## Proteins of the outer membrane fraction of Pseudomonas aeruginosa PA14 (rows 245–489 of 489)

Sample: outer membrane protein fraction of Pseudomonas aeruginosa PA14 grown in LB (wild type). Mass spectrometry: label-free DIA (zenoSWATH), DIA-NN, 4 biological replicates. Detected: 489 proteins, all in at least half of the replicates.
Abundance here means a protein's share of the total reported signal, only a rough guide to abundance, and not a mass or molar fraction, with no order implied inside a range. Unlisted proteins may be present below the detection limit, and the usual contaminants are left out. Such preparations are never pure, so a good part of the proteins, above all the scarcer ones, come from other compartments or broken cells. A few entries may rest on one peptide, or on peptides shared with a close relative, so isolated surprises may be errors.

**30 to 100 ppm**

| symbol | name |
| --- | --- |
| accC | Biotin carboxylase |
| aceF | Dihydrolipoyllysine-residue acetyltransferase component of pyruvate dehydrogenase complex |
| acnB | Aconitate hydratase B |
| algC | Phosphomannomutase/phosphoglucomutase |
| algR | Positive alginate biosynthesis regulatory protein |
| ALP65_00429 | Cytochrome c5 |
| ALP65_00558 | Glycine zipper 2TM domain-containing protein |
| ALP65_00878 | TonB-dependent receptor |
| ALP65_01065 | DUF541 domain-containing protein |
| ALP65_01188 | Putative lipoprotein |
| ALP65_01301 | Putative iron-sulfur cluster-binding protein |
| ALP65_01379 | LemA family protein |
| ALP65_01568 | Putative lipoprotein |
| ALP65_02514 | Peptidase inhibitor I78 family protein |
| ALP65_02828 | DUF2059 domain-containing protein |
| ALP65_02901 | Efflux RND transporter periplasmic adaptor subunit |
| ALP65_02999 | DUF2790 domain-containing protein |
| ALP65_03316 | Uncharacterized protein |
| ALP65_03408 | Small-conductance mechanosensitive channel |
| ALP65_03580 | Ferrichrome-iron receptor |
| ALP65_03897 | DUF883 domain-containing protein |
| ALP65_04363 | Small-conductance mechanosensitive channel |
| ALP65_04499 | Ribonucleoside-diphosphate reductase |
| arcB | Ornithine carbamoyltransferase, catabolic |
| argS | Arginine--tRNA ligase |
| aroC | Chorismate synthase |
| atpF | ATP synthase subunit b |
| azu | Azurin |
| bamE | Outer membrane protein assembly factor BamE |
| CAZ10_02565 | DUF4136 domain-containing protein |
| CAZ10_02870 | DUF748 domain-containing protein |
| CAZ10_04750 | Putative TonB-dependent receptor |
| CAZ10_15495 | Uncharacterized protein |
| CAZ10_15810 | Aegerolysin |
| CAZ10_18315 | Putative hydroxamate-type ferrisiderophore receptor |
| CAZ10_22630 | ABC transporter |
| CAZ10_24015 | TolC family protein |
| CAZ10_24200 | Filamentous haemagglutinin FhaB/tRNA nuclease CdiA-like TPS domain-containing protein |
| CAZ10_24345 | Putative type 1 pili usher protein CsuD |
| CAZ10_28435 | Glucose/quinate/shikimate family membrane-bound PQQ-dependent dehydrogenase |
| CAZ10_29460 | Putative outer membrane protein |
| CAZ10_33105 | Transcriptional regulator |
| CAZ10_34940 | Probable siderophore receptor |
| cntO | Metal-pseudopaline receptor CntO |
| CSB93_0149 | M48 family metallopeptidase |
| CSB93_0564 | Carbamoyltransferase |
| CSB93_2036 | Phenazine biosynthesis protein |
| CSB93_2577 | DUF533 domain-containing protein |
| CSB93_2950 | Chemotaxis protein CheV |
| CSB93_4433 | Porin |
| CSB93_4708 | Acryloyl-CoA reductase |
| CSB93_5074 | Cytochrome c oxidase accessory protein CcoG |
| CSB93_5786 | GTP pyrophosphokinase |
| csy3 | CRISPR-associated protein Csy3 |
| cycH | Cytochrome c-type biogenesis protein CycH |
| cysB | Transcriptional regulator CysB |
| davT | 5-aminovalerate aminotransferase DavT |
| DT376_21135 | Class II poly(R)-hydroxyalkanoic acid synthase |
| DT376_24870 | Histone-like protein HU form N |
| DT376_25990 | Iron-sulfur cluster carrier protein |
| DT376_30610 | Probable periplasmic serine endoprotease DegP-like |
| DT376_38855 | R body protein RebB-like protein |
| estA | Esterase EstA |
| ettA | Energy-dependent translational throttle protein EttA |
| fabZ | 3-hydroxyacyl-[acyl-carrier-protein] dehydratase FabZ |
| fleQ | Transcriptional regulator FleQ |
| fliF | Flagellar M-ring protein |
| ftnA | Bacterial ferritin |
| ftsZ | Cell division protein FtsZ |
| glmM | Phosphoglucosamine mutase |
| GNQ20_06960 | Transmembrane protein |
| GNQ20_11810 | Glycoside hydrolase family 43 |
| GNQ20_27065 | TonB-dependent siderophore receptor |
| GNQ48_01500 | Putative outer membrane receptor protein |
| GNQ48_07330 | Nitrite reductase |
| GNQ48_22015 | Putative TonB-dependent receptor |
| guaA | GMP synthase [glutamine-hydrolyzing] |
| gyrA | DNA gyrase subunit A |
| hslU | ATP-dependent protease ATPase subunit HslU |
| htpG | Chaperone protein HtpG |
| icd | Isocitrate dehydrogenase [NADP] |
| ilvE | Branched-chain-amino-acid aminotransferase |
| IPC1295_07655 | Protein HflC |
| L4V69_01635 | PAS domain-containing methyl-accepting chemotaxis protein |
| L4V69_13100 | Autotransporter domain-containing protein |
| lap | Aminopeptidase |
| lasA | Protease LasA |
| lldD | L-lactate dehydrogenase |
| lpxC | UDP-3-O-acyl-N-acetylglucosamine deacetylase |
| metK | S-adenosylmethionine synthase |
| minD | Septum site-determining protein MinD |
| mqo1 | Probable malate:quinone oxidoreductase 1 |
| mraZ | Transcriptional regulator MraZ |
| murA | UDP-N-acetylglucosamine 1-carboxyvinyltransferase |
| mvaT | Histone-like nucleoid-structuring protein MvaT |
| N8E94_01390 | Zinc ribbon domain-containing protein |
| N8E94_09550 | Putative zinc-binding dehydrogenase |
| N8E94_16935 | Putative universal stress protein |
| N8E94_22640 | Exonuclease VII large subunit C-terminal domain-containing protein |
| norC | C-type cytochrome |
| nqrC | Na(+)-translocating NADH-quinone reductase subunit C |
| nuoG | NADH-quinone oxidoreductase |
| nuoH | NADH-quinone oxidoreductase subunit H |
| PA0329 | UPF0339 protein PA0329 |
| PA14_01970 | Putative RND efflux transporter |
| PA3647 | Skp-like protein |
| PA4133 | cytochrome-c oxidase |
| pctB | Methyl-accepting chemotaxis protein PctB |
| phoP | Two-component response regulator PhoP |
| phzB1/phzB2 | Phenazine biosynthesis protein PhzB1 |
| pilY1 | Type IV pilus biogenesis factor PilY1 |
| ppsA | Phosphoenolpyruvate synthase |
| pqsD | Anthraniloyl-CoA anthraniloyltransferase |
| prs | Ribose-phosphate pyrophosphokinase |
| pyrG | CTP synthase |
| quiP | Acyl-homoserine lactone acylase QuiP |
| rhlE | ATP-dependent RNA helicase RhlE |
| rhlR | HTH-type quorum-sensing regulator RhlR |
| rho | Transcription termination factor Rho |
| rnr | Ribonuclease R |
| rplQ | Large ribosomal subunit protein bL17 |
| rplW | Large ribosomal subunit protein uL23 |
| rpmB | Large ribosomal subunit protein bL28 |
| rpmD | Large ribosomal subunit protein uL30 |
| rpmJ1 | Large ribosomal subunit protein bL36A |
| rpsC | Small ribosomal subunit protein uS3 |
| rpsF | Small ribosomal subunit protein bS6 |
| rpsN | Small ribosomal subunit protein uS14 |
| rpsO | Small ribosomal subunit protein uS15 |
| secY | Protein translocase subunit SecY |
| sodB | Superoxide dismutase [Fe] |
| ssb | Single-stranded DNA-binding protein |
| sucD | Succinate--CoA ligase [ADP-forming] subunit alpha |
| tal | Transaldolase |
| tig | Trigger factor |
| tkt | Transketolase |
| tsf | Elongation factor Ts |
| vfr | cAMP-activated global transcriptional regulator Vfr |
| yidC | Membrane protein insertase YidC |

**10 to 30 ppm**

| gene | description |
| --- | --- |
| accD | Acetyl-coenzyme A carboxylase carboxyl transferase subunit beta |
| ahcY | Adenosylhomocysteinase |
| ALP65_00497 | Cytochrome b/c1 |
| ALP65_01252 | Lipoprotein |
| ALP65_01481 | DUF883 domain-containing protein |
| ALP65_02274 | Inactive transglutaminase family protein |
| ALP65_02660 | Protein HflK |
| ALP65_02846 | TIGR00266 family protein |
| ALP65_02956 | chitinase |
| ALP65_03046 | Dodecin family protein |
| ALP65_03287 | DUF4426 domain-containing protein |
| apt | Adenine phosphoribosyltransferase |
| atpC | ATP synthase epsilon chain |
| atpH | ATP synthase subunit delta |
| bkdA2 | 2-oxoisovalerate dehydrogenase subunit beta |
| carB | Carbamoyl phosphate synthase large chain |
| CAZ10_01270 | Putative Type II secretory pathway protein |
| CAZ10_12555 | Outer membrane porin, OprD family |
| CAZ10_25730 | Periplasmic chaperone PpiD |
| clpX | ATP-dependent Clp protease ATP-binding subunit ClpX |
| CSB93_0691 | Carboxy-terminal processing protease CtpB |
| CSB93_4610 | Uncharacterized protein |
| CSB93_4614 | Putative tonB-dependent receptor protein |
| dapB | 4-hydroxy-tetrahydrodipicolinate reductase |
| dnaJ | Chaperone protein DnaJ |
| dppF | Di/tripeptide transport ATP-binding protein DppF |
| DT376_23380 | Putative murein transglycosylase |
| DT376_30835 | R body protein RebB-like protein |
| DT376_34860 | LPS-assembly protein LptD |
| fabG | 3-oxoacyl-[acyl-carrier-protein] reductase FabG |
| fba | Fructose-bisphosphate aldolase |
| flgG | Flagellar basal-body rod protein FlgG |
| ftsA | Cell division protein FtsA |
| ftsH | ATP-dependent zinc metalloprotease FtsH |
| GNQ20_01330 | Acetyl-CoA C-acyltransferase |
| gyrB | DNA gyrase subunit B |
| hcp1 | Protein hcp1 |
| hemB | Delta-aminolevulinic acid dehydratase |
| hemN | Oxygen-independent coproporphyrinogen III oxidase |
| infA | Translation initiation factor IF-1 |
| IPC1295_09205 | Acyl-CoA dehydrogenase |
| IPC1295_18905 | AcrB/AcrD/AcrF family protein |
| ivy | Inhibitor of vertebrate lysozyme |
| L4V69_12685 | 3-phosphoshikimate 1-carboxyvinyltransferase |
| lpdV | Dihydrolipoyl dehydrogenase |
| mcpN | Methyl-accepting chemotaxis protein McpN |
| mexG | DoxX |
| mexH | RND efflux membrane fusion protein |
| N8E94_23170 | Fumarate hydratase class I |
| N8E94_25085 | Putative outer membrane protein |
| napA | Periplasmic nitrate reductase |
| norB | Nitric oxide reductase subunit B |
| nuoE | NADH-quinone oxidoreductase subunit E |
| nuoF | NADH-quinone oxidoreductase subunit F |
| orfH | UDP-N-acetyl-D-mannosaminuronate dehydrogenase |
| PA14_20770 | STAS-domain containing protein PA14_20770 |
| PA2604 | Uncharacterized protein PA2604 |
| PA2953 | Electron transfer flavoprotein-ubiquinone oxidoreductase |
| pepP | Xaa-Pro aminopeptidase |
| phzM | Phenazine-1-carboxylate N-methyltransferase |
| ppk | Polyphosphate kinase |
| pqsH | 2-heptyl-3-hydroxy-4(1H)-quinolone synthase |
| PSPA7_0730 | UPF0229 protein PSPA7_0730 |
| purL | Phosphoribosylformylglycinamidine synthase |
| pyrC' | Dihydroorotase-like protein |
| rbfA | Ribosome-binding factor A |
| rmlC | dTDP-4-dehydrorhamnose 3,5-epimerase |
| rpsT | Small ribosomal subunit protein bS20 |
| sdhD | Succinate dehydrogenase hydrophobic membrane anchor subunit |
| secB | Protein-export protein SecB |
| secD | Protein translocase subunit SecD |
| secG | Protein-export membrane protein SecG |
| sucC | Succinate--CoA ligase [ADP-forming] subunit beta |
| ubiE | Ubiquinone/menaquinone biosynthesis C-methyltransferase UbiE |

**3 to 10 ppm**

| symbol | name |
| --- | --- |
| acsA1 | Acetyl-coenzyme A synthetase 1 |
| ALP65_02900 | Triclosan efflux RND transporter adaptor protein TriB |
| ALP65_03250 | Chemotaxis protein CheA |
| ALP65_03802 | Uncharacterized protein |
| ALP65_04082 | Putative acyl-CoA dehydrogenase |
| bkdB | Lipoamide acyltransferase component of branched-chain alpha-keto acid dehydrogenase complex |
| CAZ10_01225 | Malic enzyme |
| CAZ10_05710 | Uncharacterized protein |
| CAZ10_13685 | Putative RND efflux membrane fusion protein |
| CAZ10_19670 | Uncharacterized protein |
| CAZ10_31980 | ATP-binding cassette domain-containing protein |
| cpbD | Chitin-binding protein CbpD |
| DT376_28670 | Probable aconitate hydratase |
| fur | Ferric uptake regulation protein |
| gap2 | Glyceraldehyde-3-phosphate dehydrogenase-like protein |
| GNQ48_31480 | Uncharacterized protein |
| lon | Lon protease |
| miaB | tRNA-2-methylthio-N(6)-dimethylallyladenosine synthase |
| N8E94_22630 | Possible TonB-dependent receptor |
| P72129 | Flagellin |
| PA14_57850 | Mce/MlaD domain-containing protein |
| pqsB | 2-heptyl-4(1H)-quinolone synthase subunit PqsB |
| PSPA7_1297 | serine O-acetyltransferase |
| recA | Protein RecA |
| secA | Protein translocase subunit SecA |
| serA | D-3-phosphoglycerate dehydrogenase |
| sthA | Soluble pyridine nucleotide transhydrogenase |

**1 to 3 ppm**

| symbol | protein name |
| --- | --- |
| CAZ10_01670 | Membrane integrity-associated transporter subunit PqiC |
| CAZ10_35710 | Acyl-CoA thioesterase |
| eco | Ecotin |
| folE2 | GTP cyclohydrolase 1 2 |
| pyrH | Uridylate kinase |